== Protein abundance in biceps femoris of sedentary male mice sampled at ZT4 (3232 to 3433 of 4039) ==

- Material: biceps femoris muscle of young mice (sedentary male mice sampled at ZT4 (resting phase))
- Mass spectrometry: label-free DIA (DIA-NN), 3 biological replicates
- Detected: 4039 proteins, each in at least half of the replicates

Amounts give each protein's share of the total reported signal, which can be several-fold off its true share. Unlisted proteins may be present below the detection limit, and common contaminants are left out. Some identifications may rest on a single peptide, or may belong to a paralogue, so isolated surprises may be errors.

- Dnajc10 – DnaJ homolog subfamily C member 10 [Q9DC23]  1.7 ppm
- Ufsp1 – Ufm1-specific protease 1 [Q9CZP0]  1.7 ppm
- Exoc8 – Exocyst complex component 8 [Q6PGF7]  1.7 ppm
- Serpine2 – Glia-derived nexin [Q07235]  1.7 ppm
- Prrc1 – Protein PRRC1 [Q3UPH1]  1.7 ppm
- Trmt10c – tRNA methyltransferase 10 homolog C [Q3UFY8]  1.7 ppm
- Mrps7 – Small ribosomal subunit protein uS7m [Q80X85]  1.7 ppm
- Mrpl22 – Large ribosomal subunit protein uL22m [Q8BU88]  1.7 ppm
- Borcs5 – BLOC-1-related complex subunit 5 [Q9D920]  1.7 ppm
- Atp2b4 – Calcium-transporting ATPase [D1FNM8]  1.7 ppm
- Pspc1 – Paraspeckle component 1 [Q8R326]  1.7 ppm
- Mterf2 – Transcription termination factor 2, mitochondrial [Q8BKY8]  1.7 ppm
- Pald1 – Paladin [P70261]  1.7 ppm
- Dtd2 – D-aminoacyl-tRNA deacylase 2 [Q8BHA3]  1.7 ppm
- Galk2 – N-acetylgalactosamine kinase [Q68FH4]  1.6 ppm
- Mtr – Methionine synthase [A6H5Y3]  1.6 ppm
- Wls – Protein wntless homolog [Q6DID7]  1.6 ppm
- Cd2ap – CD2-associated protein [Q9JLQ0]  1.6 ppm
- Scamp3 – Secretory carrier-associated membrane protein 3 [O35609]  1.6 ppm
- Cnst – Consortin [Q8CBC4]  1.6 ppm
- Impdh1 – Inosine-5'-monophosphate dehydrogenase 1 [P50096]  1.6 ppm
- Chac2 – Putative glutathione-specific gamma-glutamylcyclotransferase 2 [Q9CQG1]  1.6 ppm
- Top2b – DNA topoisomerase 2-beta [Q64511]  1.6 ppm
- Cpn2 – Carboxypeptidase N subunit 2 [Q9DBB9]  1.6 ppm
- Tmcc1 – Transmembrane and coiled-coil domains protein 1 [Q69ZZ6]  1.6 ppm
- Ctnnb1 – Catenin beta-1 [Q02248]  1.6 ppm
- Lztfl1 – Leucine zipper transcription factor-like protein 1 [Q9JHQ5]  1.6 ppm
- Fbxw5 – F-box/WD repeat-containing protein 5 [Q9QXW2]  1.6 ppm
- Eln – Elastin [P54320]  1.6 ppm
- Sirt3 – NAD-dependent protein deacetylase sirtuin-3 [Q8R104]  1.6 ppm
- Rbm25 – RNA-binding protein 25 [B2RY56]  1.6 ppm
- Tango2 – Transport and Golgi organization 2 homolog [P54797]  1.6 ppm
- Sparcl1 – SPARC-like protein 1 [P70663]  1.6 ppm
- Nudcd2 – NudC domain-containing protein 2 [Q9CQ48]  1.6 ppm
- Abcg2 – Broad substrate specificity ATP-binding cassette transporter ABCG2 [Q7TMS5]  1.6 ppm
- Tubg2 – Tubulin gamma-2 chain [Q8VCK3]  1.6 ppm
- Pacs2 – Phosphofurin acidic cluster sorting protein 2 [Q3V3Q7]  1.6 ppm
- Serhl – Serine hydrolase-like protein [Q9EPB5]  1.6 ppm
- Palmd – Palmdelphin [Q9JHU2]  1.6 ppm
- Mrpl33 – Large ribosomal subunit protein bL33m [Q9CQP0]  1.6 ppm
- Cnih4 – Protein cornichon homolog 4 [Q9CX13]  1.6 ppm
- Hemk2 – Methyltransferase HEMK2 [Q6SKR2]  1.6 ppm
- Pcolce – Procollagen C-endopeptidase enhancer 1 [Q61398]  1.6 ppm
- Snx9 – Sorting nexin-9 [Q91VH2]  1.6 ppm
- Gng2 – Guanine nucleotide-binding protein G(I)/G(S)/G(O) subunit gamma-2 [P63213]  1.6 ppm
- Wdr53 – WD repeat-containing protein 53 [Q9DB94]  1.6 ppm
- Vps26c – Vacuolar protein sorting-associated protein 26C [O35075]  1.6 ppm
- Pin4 – Peptidyl-prolyl cis-trans isomerase NIMA-interacting 4 [Q9CWW6]  1.5 ppm
- Asb5 – Ankyrin repeat and SOCS box protein 5 [Q9D1A4]  1.5 ppm
- Igtp – Immunity-related GTPase family M protein 3 [Q9DCE9]  1.5 ppm
- Nde1 – Nuclear distribution protein nudE homolog 1 [Q9CZA6]  1.5 ppm
- Trmu – Mitochondrial tRNA-specific 2-thiouridylase 1 [Q9DAT5]  1.5 ppm
- Scrib – Protein scribble homolog [Q80U72]  1.5 ppm
- Dctn6 – Dynactin subunit 6 [Q9WUB4]  1.5 ppm
- Tmub1 – Transmembrane and ubiquitin-like domain-containing protein 1 [Q9JMG3]  1.5 ppm
- Slc44a1 – Choline transporter-like protein 1 [Q6X893]  1.5 ppm
- Chchd6 – MICOS complex subunit Mic25 [Q91VN4]  1.5 ppm
- Plcl1 – Inactive phospholipase C-like protein 1 [Q3USB7]  1.5 ppm
- Pdf – Peptide deformylase, mitochondrial [S4R2K0]  1.5 ppm
- Mrps6 – Small ribosomal subunit protein bS6m [P58064]  1.5 ppm
- Cyp2t4 – Cytochrome P450, family 2, subfamily t, polypeptide 4 [D3Z7F6]  1.5 ppm
- Tinagl1 – Tubulointerstitial nephritis antigen-like [Q99JR5]  1.5 ppm
- Sec62 – Translocation protein SEC62 [Q8BU14]  1.5 ppm
- Ptgr1 – Prostaglandin reductase 1 [Q91YR9]  1.5 ppm
- Rhog – Rho-related GTP-binding protein RhoG [P84096]  1.5 ppm
- Trappc11 – Trafficking protein particle complex subunit 11 [B2RXC1]  1.5 ppm
- Lgals3bp – Galectin-3-binding protein [Q07797]  1.5 ppm
- Man2c1 – Alpha-mannosidase 2C1 [Q91W89]  1.5 ppm
- Nubpl – Iron-sulfur cluster transfer protein NUBPL [Q9CWD8]  1.5 ppm
- Ipo9 – Importin-9 [Q91YE6]  1.5 ppm
- Pygl – Glycogen phosphorylase, liver form [Q9ET01]  1.5 ppm
- Stau2 – Double-stranded RNA-binding protein Staufen homolog 2 [Q8CJ67]  1.5 ppm
- Phyh – Phytanoyl-CoA dioxygenase, peroxisomal [O35386]  1.5 ppm
- Dym – Dymeclin [Q8CHY3]  1.5 ppm
- Ocrl – Inositol polyphosphate 5-phosphatase OCRL [Q6NVF0]  1.5 ppm
- Lsm6 – U6 snRNA-associated Sm-like protein LSm6 [P62313]  1.5 ppm
- Lmf2 – Lipase maturation factor 2 [Q8C3X8]  1.5 ppm
- Hnmt – Histamine N-methyltransferase [Q91VF2]  1.4 ppm
- Ablim3 – Actin-binding LIM protein 3 [Q69ZX8]  1.4 ppm
- Ube2z – Ubiquitin-conjugating enzyme E2 Z [Q3UE37]  1.4 ppm
- Orc4 – Origin recognition complex subunit 4 [Q8BN98]  1.4 ppm
- Drap1 – Dr1-associated corepressor [Q9D6N5]  1.4 ppm
- Fcsk – L-fucose kinase [Q7TMC8]  1.4 ppm
- Pfkp – ATP-dependent 6-phosphofructokinase, platelet type [Q9WUA3]  1.4 ppm
- Smdt1 – Essential MCU regulator, mitochondrial [Q9DB10]  1.4 ppm
- Nes – Nestin [Q6P5H2]  1.4 ppm
- Ppp1r12a – Protein phosphatase 1 regulatory subunit 12A [Q9DBR7]  1.4 ppm
- Rab8b – Ras-related protein Rab-8B [P61028]  1.4 ppm
- Stx18 – Syntaxin-18 [Q8VDS8]  1.4 ppm
- Isca1 – Iron-sulfur cluster assembly 1 homolog, mitochondrial [Q9D924]  1.4 ppm
- Lrrc57 – Leucine-rich repeat-containing protein 57 [Q9D1G5]  1.4 ppm
- Prkaa1 – 5'-AMP-activated protein kinase catalytic subunit alpha-1 [Q5EG47]  1.4 ppm
- Iglv2 – LOC207685 protein [A4FU62]  1.4 ppm
- Naglu – Alpha-N-acetylglucosaminidase [O54752]  1.4 ppm
- Guk1 – Guanylate kinase [Q64520]  1.4 ppm
- Ntpcr – Cancer-related nucleoside-triphosphatase homolog [Q9CQA9]  1.4 ppm
- Polr2a – DNA-directed RNA polymerase II subunit RPB1 [P08775]  1.4 ppm
- Dcxr – L-xylulose reductase [Q91X52]  1.4 ppm
- Prcc – Papillary Renal Cell carcinoma (Translocation-associated) [Q9EQC8]  1.4 ppm
- Nfatc1 – Nuclear factor of activated T cells, cytoplasmic, calcineurin dependent 1 [B5B2N2]  1.4 ppm
- Atp6v1g1 – V-type proton ATPase subunit G 1 [Q9CR51]  1.4 ppm
- Gucy1b1 – Guanylate cyclase soluble subunit beta-1 [O54865]  1.4 ppm
- Nit1 – Deaminated glutathione amidase [Q8VDK1]  1.4 ppm
- Eif2s3y – Eukaryotic translation initiation factor 2 subunit 3, Y-linked [Q9Z0N2]  1.4 ppm
- Rpap1 – RNA polymerase II-associated protein 1 [Q80TE0]  1.4 ppm
- Gbf1 – Golgi-specific brefeldin A-resistance guanine nucleotide exchange factor 1 [Q6DFZ1]  1.4 ppm
- Ilkap – Integrin-linked kinase-associated serine/threonine phosphatase 2C [Q8R0F6]  1.4 ppm
- Tfb1m – Dimethyladenosine transferase 1, mitochondrial [Q8JZM0]  1.3 ppm
- Cdc42bpb – Serine/threonine-protein kinase MRCK beta [Q7TT50]  1.3 ppm
- Ostn – Osteocrin [P61364]  1.3 ppm
- Cnn3 – Calponin-3 [Q9DAW9]  1.3 ppm
- Ppp2r5b – Serine/threonine-protein phosphatase 2A 56 kDa regulatory subunit beta isoform [Q6PD28]  1.3 ppm
- Tmem205 – Transmembrane protein 205 [Q91XE8]  1.3 ppm
- Xpnpep3 – Xaa-Pro aminopeptidase 3 [B7ZMP1]  1.3 ppm
- Mon2 – Protein MON2 homolog [Q80TL7]  1.3 ppm
- F830016B08Rik – Interferon-gamma-inducible GTPase Ifgga4 protein [G3UWE2]  1.3 ppm
- Dhx36 – ATP-dependent DNA/RNA helicase DHX36 [Q8VHK9]  1.3 ppm
- Rab28 – Ras-related protein Rab-28 [A0A0J9YV85]  1.3 ppm
- Parl – Presenilin-associated rhomboid-like protein, mitochondrial [Q5XJY4]  1.3 ppm
- Dtd1 – D-aminoacyl-tRNA deacylase 1 [Q9DD18]  1.3 ppm
- Rbpms – RNA-binding protein with multiple splicing [Q9WVB0]  1.3 ppm
- Slc7a8 – Large neutral amino acids transporter small subunit 2 [Q9QXW9]  1.3 ppm
- Wdr37 – WD repeat-containing protein 37 [Q8CBE3]  1.3 ppm
- Csad – Cysteine sulfinic acid decarboxylase [Q9DBE0]  1.3 ppm
- Dctn4 – Dynactin subunit 4 [Q8CBY8]  1.3 ppm
- Ppp2r5d – Serine/threonine-protein phosphatase 2A 56 kDa regulatory subunit [Q99PC9]  1.3 ppm
- Rangrf – Ran guanine nucleotide release factor [Q9JIB0]  1.3 ppm
- Myh10 – Myosin-10 [Q61879]  1.3 ppm
- Git1 – ARF GTPase-activating protein GIT1 [Q68FF6]  1.3 ppm
- Uap1 – UDP-N-acetylhexosamine pyrophosphorylase [Q91YN5]  1.3 ppm
- Pld3 – 5'-3' exonuclease PLD3 [O35405]  1.3 ppm
- Ltbp4 – Latent transforming growth factor beta binding protein 4 [D3Z598]  1.3 ppm
- Gns – N-acetylglucosamine-6-sulfatase [Q8BFR4]  1.3 ppm
- Ggps1 – Geranylgeranyl pyrophosphate synthase [Q9WTN0]  1.3 ppm
- Tom1l1 – TOM1-like protein 1 [Q923U0]  1.3 ppm
- Ddah1 – N(G),N(G)-dimethylarginine dimethylaminohydrolase 1 [Q9CWS0]  1.3 ppm
- Mta2 – Metastasis-associated protein MTA2 [Q9R190]  1.3 ppm
- Snrpa1 – U2 small nuclear ribonucleoprotein A' [P57784]  1.3 ppm
- Ksr1 – Kinase suppressor of ras 1 [A0A2I3BR95]  1.3 ppm
- Hpcal1 – Hippocalcin-like protein 1 [P62748]  1.3 ppm
- Rilpl1 – RILP-like protein 1 [Q9JJC6]  1.3 ppm
- Grsf1 – G-rich sequence factor 1 [Q8C5Q4]  1.3 ppm
- Asb16 – Ankyrin repeat and SOCS box protein 16 [Q8VHS5]  1.3 ppm
- Urod – Uroporphyrinogen decarboxylase [P70697]  1.2 ppm
- Srrm2 – Serine/arginine repetitive matrix protein 2 [Q8BTI8]  1.2 ppm
- Ddx17 – Probable ATP-dependent RNA helicase DDX17 [Q501J6]  1.2 ppm
- Aox1 – Aldehyde oxidase 1 [O54754]  1.2 ppm
- Ppp6r1 – Serine/threonine-protein phosphatase 6 regulatory subunit 1 [Q7TSI3]  1.2 ppm
- Ghdc – GH3 domain-containing protein [Q99J23]  1.2 ppm
- Commd2 – COMM domain-containing protein 2 [Q8BXC6]  1.2 ppm
- Pip5k1a – Phosphatidylinositol 4-phosphate 5-kinase type-1 alpha [P70182]  1.2 ppm
- Polr2b – DNA-directed RNA polymerase II subunit RPB2 [Q8CFI7]  1.2 ppm
- Cdc5l – Cell division cycle 5-like protein [Q6A068]  1.2 ppm
- Rpl3 – Large ribosomal subunit protein uL3 [P27659]  1.2 ppm
- Sae1 – SUMO-activating enzyme subunit 1 [Q9R1T2]  1.2 ppm
- Dusp22 – Dual specificity protein phosphatase 22 [Q99N11]  1.2 ppm
- Abhd6 – Monoacylglycerol lipase ABHD6 [Q8R2Y0]  1.2 ppm
- Cfp – Properdin [P11680]  1.2 ppm
- Map1s – Microtubule-associated protein 1S [Q8C052]  1.2 ppm
- Dynlt1 – Dynein light chain Tctex-type 1 [P51807]  1.2 ppm
- Cyp2f2 – Cytochrome P450 2F2 [P33267]  1.2 ppm
- Adpgk – ADP-dependent glucokinase [Q8VDL4]  1.2 ppm
- Scfd2 – Sec1 family domain-containing protein 2 [Q8BTY8]  1.2 ppm
- Trio – Triple functional domain protein [Q0KL02]  1.2 ppm
- Exoc5 – Exocyst complex component 5 [Q3TPX4]  1.2 ppm
- Pip4p2 – Type 2 phosphatidylinositol 4,5-bisphosphate 4-phosphatase [Q9CZX7]  1.2 ppm
- Rae1 – mRNA export factor [Q8C570]  1.2 ppm
- Pcid2 – PCI domain-containing protein 2 [Q8BFV2]  1.2 ppm
- Aven – Cell death regulator Aven [Q9D9K3]  1.2 ppm
- Fntb – Protein farnesyltransferase subunit beta [Q8K2I1]  1.2 ppm
- Mstn – Growth/differentiation factor 8 [O08689]  1.2 ppm
- Sema3c – Semaphorin-3C [Q62181]  1.2 ppm
- Glyr1 – Cytokine-like nuclear factor N-PAC [Q922P9]  1.2 ppm
- Ncdn – Neurochondrin [Q9Z0E0]  1.2 ppm
- Wasf2 – Actin-binding protein WASF2 [Q8BH43]  1.2 ppm
- Cyp2e1 – Cytochrome P450 2E1 [Q05421]  1.1 ppm
- Serac1 – Protein SERAC1 [Q3U213]  1.1 ppm
- Ctsz – Cathepsin Z [Q9WUU7]  1.1 ppm
- Ano6 – Anoctamin-6 [Q6P9J9]  1.1 ppm
- Lgals9 – Galectin-9 [O08573]  1.1 ppm
- Nufip2 – FMR1-interacting protein NUFIP2 [Q5F2E7]  1.1 ppm
- Polr2m – Polymerase (RNA) II (DNA directed) polypeptide M [A0A3B2WBC6]  1.1 ppm
- Wfdc1 – WAP four-disulfide core domain protein 1 [Q9ESH5]  1.1 ppm
- Pptc7 – Protein phosphatase PTC7 homolog [Q6NVE9]  1.1 ppm
- Nmi – N-myc-interactor [O35309]  1.1 ppm
- Rbbp4 – Histone-binding protein RBBP4 [Q60972]  1.1 ppm
- Tmem177 – Transmembrane protein 177 [Q8BPE4]  1.1 ppm
- Sh3gl1 – Endophilin-A2 [Q62419]  1.1 ppm
- Gnpat – Dihydroxyacetone phosphate acyltransferase [P98192]  1.1 ppm
- Oard1 – ADP-ribose glycohydrolase OARD1 [Q8R5F3]  1.1 ppm
- Ldah – Lipid droplet-associated hydrolase [Q8BVA5]  1.1 ppm
- Csnk2a2 – Casein kinase II subunit alpha' [O54833]  1.1 ppm
- Thrap3 – Thyroid hormone receptor-associated protein 3 [Q569Z6]  1.1 ppm
- Hspa4l – Heat shock 70 kDa protein 4L [P48722]  1.1 ppm
- Tor1b – Torsin-1B [Q9ER41]  1.1 ppm
- Hdac6 – Protein deacetylase HDAC6 [Q9Z2V5]  1.1 ppm
- Epn2 – Epsin 2 [Q5NCM6]  1.1 ppm
- Slc2a1 – Solute carrier family 2, facilitated glucose transporter member 1 [P17809]  1.1 ppm
- Bsdc1 – BSD domain-containing protein 1 [Q80Y55]  1.1 ppm
- Gtdc1 – tRNA-queuosine alpha-mannosyltransferase [Q8BW56]  1.1 ppm
- Ric8a – Chaperone Ric-8A [Q3TIR3]  1.1 ppm
- Pi4k2a – Phosphatidylinositol 4-kinase type 2-alpha [Q2TBE6]  1.1 ppm